hemL, Glutamate-1-semialdehyde 2,1-aminomutase, Escherichia coli

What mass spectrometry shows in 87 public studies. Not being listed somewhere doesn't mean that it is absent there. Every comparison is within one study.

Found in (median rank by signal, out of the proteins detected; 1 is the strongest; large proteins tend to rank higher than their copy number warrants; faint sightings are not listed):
- cultured cells (Escherichia coli with Piromyces finnis)  #250 of 1600 (1 study)
- cultured cells  #300 of 1600 (72 studies, middle half 220 to 380)
- cultured cells (Escherichia coli with Escherichia virus T7)  #440 of 2700 (1 study)
- biofilm  #440 of 2100 (2 studies, 420 to 460)
- cultured cells (Escherichia coli with Escherichia phage hildybeyeler)  #510 of 2400 (1 study)
- adhered cells  #340 of 1000 (1 study)
- cultured cells (Escherichia coli with Eggerthella lenta)  #420 of 1300 (1 study)
- SNU-C5 cells (Homo sapiens with Escherichia coli)  #4600 of 9100 (1 study)

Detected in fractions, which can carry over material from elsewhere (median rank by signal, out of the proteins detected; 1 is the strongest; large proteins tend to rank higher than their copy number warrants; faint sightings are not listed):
- cultured cells, protein aggregates  #47 of 2400 (1 study)
- cultured cells, cell surface  #100 of 700 (1 study)
- culture medium (Escherichia phage lambda with Escherichia coli)  #180 of 1500 (1 study)
- cultured cells, soluble fraction  #220 of 2100 (1 study)
- cultured cells, extracellular vesicles  #140 of 750 (1 study)
- cultured cells, membrane vesicles  #250 of 1500 (1 study)
- cultured cells, membrane vesicles, gradient fraction 8  #300 of 2000 (1 study)
- cultured cells, membrane vesicles, gradient fraction 10  #250 of 1100 (1 study)
- cultured cells, membrane vesicles, gradient fraction 7  #360 of 2000 (1 study)
- cultured cells, Tris-soluble fraction  #230 of 830 (1 study)
- cultured cells, insoluble fraction  #380 of 1900 (3 studies, 130 to 650)
- cultured cells, soluble high molecular weight fraction  #380 of 1800 (1 study)
- cultured cells, membranes  #420 of 2000 (1 study)
- cultured cells, 20S particles  #330 of 1100 (1 study)
- cultured cells, membrane vesicles, gradient fraction 11  #460 of 1900 (1 study)
- cultured cells, membrane vesicles, gradient fraction 6  #480 of 2000 (1 study)
- cultured cells, membrane vesicles, gradient fraction 5  #580 of 2000 (1 study)

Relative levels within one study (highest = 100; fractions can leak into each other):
- fractions of cultured cells: membrane vesicles, gradient fraction 8 100, membrane vesicles 97, membrane vesicles, gradient fraction 7 79, membrane vesicles, gradient fraction 10 72, down to membrane vesicles, gradient fraction 2 40
- fractions of cultured cells: Tris-soluble fraction 100, Tris/SDS-soluble fraction 18

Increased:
- Escherichia coli K-12 cells; editing-deficient IleRS vs wild-type IleRS, both with clpB deletion and norvaline added: 1.5× (n=4)
- Escherichia coli K-12 cells growing in LB; 90 min outgrowth vs stationary phase (0 min): 3.3× (n=2)
- OOPS interphase (protein-RNA adducts) from UV-cross-linked Escherichia coli cells; RNase digestion vs no RNase: 2.2× (n=4)
- human SNU-C5 colorectal cancer cells; EPEC-0 infection (2 h) vs uninfected: 11× (n=2)
- human SNU-C5 colorectal cancer cells; EPEC-1 infection (2 h) vs uninfected: 57× (n=2)
- human SNU-C5 colorectal cancer cells; EPEC-2 infection (2 h) vs uninfected: 42× (n=2)
- human SNU-C5 colorectal cancer cells; EPEC-1 TirAA infection (2 h) vs uninfected: 67× (n=2)

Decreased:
- Escherichia coli K-12 DH5α cells grown in M9LB medium; early stationary phase vs exponential phase: 1.4× (n=3)

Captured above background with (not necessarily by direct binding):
- anti-FLAG pull-downs from Escherichia coli K12 lysate with TEV elution; RpoB-SPA pull-down vs untagged K12 mock pull-down: 2.4× (n=3, technical repeats)
- photoaffinity probe streptavidin pull-downs from Escherichia coli K-12 lysate; phosphohistidine analog probe pull-down vs methyl control probe pull-down: 3.4× (n=3)

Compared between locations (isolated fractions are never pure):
- Escherichia coli K-12 MG1655 cells grown in LB to early stationary phase; Tris/Triton X-100-soluble fraction vs Tris-soluble fraction: quantified only in Tris-soluble (n=3)
- Escherichia coli K-12 MG1655 cells grown in LB to early stationary phase; Tris/SDS-soluble fraction vs Tris-soluble fraction: 5.1× lower (n=3)